Dmel\CG5346 FI07970p in Drosophila melanogaster

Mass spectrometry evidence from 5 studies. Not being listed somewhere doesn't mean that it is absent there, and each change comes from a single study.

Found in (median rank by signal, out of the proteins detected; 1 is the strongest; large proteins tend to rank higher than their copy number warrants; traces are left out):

  prepupa | rank 2300 of 6900 (1 study)
  testis | rank 3100 of 5700 (1 study)
  S2R+ cells | rank 2800 of 4200 (1 study)

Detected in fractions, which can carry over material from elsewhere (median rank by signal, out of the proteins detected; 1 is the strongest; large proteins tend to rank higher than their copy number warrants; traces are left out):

  L2-4 cells, soluble nuclear extract | rank 670 of 3800 (1 study)
  L2-4 cells, chromatin | rank 930 of 3400 (1 study)

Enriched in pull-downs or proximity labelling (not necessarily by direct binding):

  detour:GFP pull-down vs GFP alone — anti-GFP pull-downs from Drosophila S2 cells vs anti-GFP pull-downs from Drosophila S2 cells expressing GFP — quantified only in detour:GFP (n=3)